Title: dgt1 KAT8 regulatory NSL complex subunit 2 in Drosophila melanogaster

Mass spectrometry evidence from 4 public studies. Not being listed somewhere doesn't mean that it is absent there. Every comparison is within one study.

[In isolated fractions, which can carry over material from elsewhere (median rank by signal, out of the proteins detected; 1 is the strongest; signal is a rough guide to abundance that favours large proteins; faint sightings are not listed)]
- Kc167 cells, nucleus: #900 of 3600 (1 study)

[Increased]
- P. entomophila infection (16 h) vs uninfected — dissected guts of adult female Drosophila melanogaster — 1.9x (n=5)

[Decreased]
- salm knockdown vs wild type — indirect flight muscles of adult Drosophila melanogaster — 1.6x (n=2)

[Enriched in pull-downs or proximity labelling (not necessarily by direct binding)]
- hangover-FLAG anti-FLAG IP vs untagged control anti-FLAG IP — nuclear extracts of Drosophila S2 cells — 110x (n=3)
- hangover-GFP anti-GFP IP vs untagged control anti-GFP IP — nuclear extracts of Drosophila S2 cells — 480x (n=3)